# Macrophage-stimulating protein receptor (Mst1r) in Mus musculus

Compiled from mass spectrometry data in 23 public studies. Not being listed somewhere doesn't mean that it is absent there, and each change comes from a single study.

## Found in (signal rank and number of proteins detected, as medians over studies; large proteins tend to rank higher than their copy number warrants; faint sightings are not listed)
- visceral adipose tissue  #1900 of 8700 (1 study)
- subcutaneous adipose tissue  #2100 of 8700 (1 study)
- colon epithelium (Mus musculus with Citrobacter rodentium)  #1800 of 6300 (1 study)
- thoracic aorta  #2300 of 7900 (1 study)
- colon epithelial cells  #2600 of 6800 (3 studies, 970 to 3000)
- small intestine epithelium  #2400 of 4900 (1 study)
- brown adipose tissue  #3400 of 7900 (1 study)
- ileum  #3400 of 6100 (1 study)
- jejunum  #3900 of 7600 (2 studies, 2200 to 5600)
- distal colon  #3500 of 6000 (1 study)
- proximal colon  #3500 of 5900 (1 study)
- intestinal epithelial cells  #4000 of 7300 (1 study)
- small intestine  #3900 of 6900 (1 study)
- peritoneal macrophages  #3900 of 6800 (1 study)
- intestine  #4300 of 8000 (1 study)
- hippocampal graft (Homo sapiens with Mus musculus)  #4500 of 7600 (1 study)
- colon  #4900 of 8800 (3 studies, 2800 to 5400)
- kidney glomerulus  #5200 of 8800 (1 study)
- stomach  #4800 of 7100 (1 study)
- lung  #6600 of 9700 (1 study)

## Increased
- EpCAM+ colonic epithelial cells sorted from distal colon of C57BL/6 mice; wild-type C. rodentium-attached cells (6 dpi) vs uninfected: 1.7-fold (n=3)
- EpCAM+ colonic epithelial cells sorted from distal colon of C57BL/6 mice; CRM12 C. rodentium-attached cells (6 dpi) vs uninfected: 1.7-fold (n=3)
- intestinal epithelial cells isolated from the colon of mice; wild-type Citrobacter rodentium infection vs uninfected: 1.4-fold (n=2)

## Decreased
- subcutaneous white adipose tissue of male C57BL/6J mice; cold (5 °C) vs thermoneutral (30 °C), 3 weeks: quantified only in sWAT thermoneutral (n=5)